# Alpha-mannosidase (Man2b2) in Rattus norvegicus

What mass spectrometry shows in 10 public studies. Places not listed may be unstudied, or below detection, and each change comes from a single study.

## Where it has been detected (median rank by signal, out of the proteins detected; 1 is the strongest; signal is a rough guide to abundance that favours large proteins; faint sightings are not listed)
  skeletal muscle — no. 250 of 3400 (1 study)
  lung — no. 650 of 5100 (1 study)
  cerebrospinal fluid — no. 260 of 480 (1 study)
  urine — no. 1100 of 1900 (1 study)
  PC12 cells — no. 1800 of 3900 (1 study)
  R28 cells — no. 2600 of 4200 (1 study)
  INS-1E cells — no. 4100 of 10000 (1 study)
  neurointermediate lobe of pituitary — no. 5000 of 7800 (1 study)
  bone marrow mesenchymal stromal cells — no. 4900 of 7300 (1 study)

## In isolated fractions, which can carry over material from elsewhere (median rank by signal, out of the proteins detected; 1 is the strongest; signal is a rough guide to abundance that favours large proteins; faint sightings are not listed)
  INS-1E cells, membranes — no. 2500 of 9300 (1 study)

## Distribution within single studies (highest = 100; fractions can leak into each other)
  skeletal muscle 100, kidney 44, lung 30, testis 26
  fractions of INS-1E cells: membranes 100, nucleus 51, whole 49, cytoplasm 7

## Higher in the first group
  membrane-enriched fraction of rat L6 myoblast cell line differentiated into myotubes; 1 day of differentiation vs undifferentiated myoblasts: 1.3x (n=3)
  membrane-enriched fraction of rat L6 myoblast cell line differentiated into myotubes; 3 days of differentiation vs undifferentiated myoblasts: 1.9x (n=3)
  membrane-enriched fraction of rat L6 myoblast cell line differentiated into myotubes; 7-day myotubes vs undifferentiated myoblasts: 1.4x (n=3)

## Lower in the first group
  rat INS-1E insulinoma cells; thapsigargin 200 nM (24 h) vs untreated: 2x (n=2)

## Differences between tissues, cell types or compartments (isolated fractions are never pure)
  Rattus norvegicus INS-1E cells; cytoplasm vs total lysate: 10x lower (n=3)
  Rattus norvegicus INS-1E cells; membrane fraction vs total lysate: 1.6x higher (n=3)
  Rattus norvegicus; lung vs kidney: 1.6x lower (n=4)
  Rattus norvegicus; leg muscle vs kidney: 2.5x higher (n=4)
  Rattus norvegicus; testis vs kidney: 1.6x lower (n=4)